ECF RNA polymerase sigma factor SigH (sigH), Mycobacterium tuberculosis

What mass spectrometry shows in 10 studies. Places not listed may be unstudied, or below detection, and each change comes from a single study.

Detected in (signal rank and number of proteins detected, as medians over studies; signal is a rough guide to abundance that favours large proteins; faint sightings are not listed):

- cultured cells; rank 520 of 2100 (9 studies, middle half 370 to 820)

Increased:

- corramycin (0.125x MIC, 5 d) vs DMSO — Mycobacterium tuberculosis H37Ra cells grown in 7H9 medium with OADC — 1.8× (n=4)

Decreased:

- acid stress pH 4.5 vs pH 6.5 — culture filtrate of Mycobacterium tuberculosis clinical isolate S169 cultures — 3.5× (n=3)